**Anapc1 (Anaphase promoting complex subunit 1), Rattus norvegicus**

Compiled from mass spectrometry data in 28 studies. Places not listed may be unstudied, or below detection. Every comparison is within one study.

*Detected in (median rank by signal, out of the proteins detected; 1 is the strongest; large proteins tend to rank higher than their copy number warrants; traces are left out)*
- heart primordium	no. 1100 of 7200 (1 study)
- primitive heart tube	no. 1300 of 7100 (1 study)
- RCS cells	no. 990 of 3400 (1 study)
- neurointermediate lobe of pituitary	no. 1500 of 7400 (2 studies, 1200 to 1900)
- Sertoli cells	no. 1300 of 4400 (1 study)
- spermatocytes	no. 1300 of 4300 (1 study)
- spermatids	no. 1300 of 4200 (1 study)
- bone marrow mesenchymal stromal cells	no. 1900 of 7300 (1 study)
- INS-1E cells	no. 2600 of 10000 (1 study)
- cortical neurons	no. 1800 of 4700 (1 study)
- thymus	no. 1700 of 3800 (1 study)
- spinal cord	no. 2400 of 6900 (2 studies, 2300 to 2400)
- astrocytes	no. 1900 of 3700 (1 study)
- cultured neuronal cells	no. 2500 of 6300 (1 study)
- ovary	no. 1600 of 2300 (1 study)
- PC12 cells	no. 2200 of 3900 (1 study)
- INS-1 cells	no. 2500 of 5000 (1 study)
- frontal cortex	no. 3200 of 6700 (1 study)
- prostate	no. 2600 of 3900 (1 study)
- R28 cells	no. 2700 of 4200 (1 study)
- cardiomyocytes	no. 3500 of 5500 (1 study)
- heart	no. 3900 of 6500 (2 studies, 3400 to 4400)
- hippocampus	no. 4300 of 8000 (3 studies, 3400 to 4500)
- kidney	no. 4400 of 7600 (2 studies, 3800 to 5100)

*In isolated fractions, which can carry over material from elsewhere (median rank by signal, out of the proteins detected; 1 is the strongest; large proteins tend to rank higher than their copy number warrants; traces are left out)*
- INS-1E cells, membranes	no. 2300 of 9300 (1 study)
- INS-1E cells, cytoplasm	no. 2000 of 6800 (1 study)

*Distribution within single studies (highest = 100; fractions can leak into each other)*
- fractions of INS-1E cells: cytoplasm 100, membranes 87, whole 79, nucleus 37

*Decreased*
- angiotumoroid (tumor cells plus microvascular fragments) vs microvascular fragment spheroid — angiotumoroids of primary rat breast tumor cells co-cultured with adipose-derived microvascular fragments in low-attachment culture vs spheroids of rat adipose-derived microvascular fragments grown in low-attachment culture — 1.9× (n=4)

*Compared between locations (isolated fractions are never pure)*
- nucleus vs total lysate — Rattus norvegicus INS-1E cells — 2.1× lower (n=3)

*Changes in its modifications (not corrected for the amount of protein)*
- S333 phosphorylation (F1M801): aripiprazole vs untreated — differentiated rat L6 myotubes — 2.6× higher (n=4)
- S377 phosphorylation (F1M801): hyperosmotic stress vs untreated — differentiated rat L6 myotubes — 1.6× higher (n=3)